VIT_14s0060g00900 – DUF538 domain-containing protein, Vitis vinifera

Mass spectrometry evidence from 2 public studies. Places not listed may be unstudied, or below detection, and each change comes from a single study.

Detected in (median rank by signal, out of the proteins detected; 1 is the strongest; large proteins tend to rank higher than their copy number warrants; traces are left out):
* leaf petiole — no. 560 of 3900 (1 study)
* leaf petiole (Vitis vinifera with Grapevine red blotch virus) — no. 570 of 4000 (1 study)
* berry skin (Vitis vinifera with Vitis labrusca) — no. 280 of 820 (1 study)
* young leaf (Vitis vinifera with Grapevine red blotch virus) — no. 610 of 2400 (1 study)
* young leaf — no. 620 of 2400 (1 study)
* leaf — no. 730 of 2300 (1 study)
* leaf (Vitis vinifera with Grapevine red blotch virus) — no. 1700 of 2400 (1 study)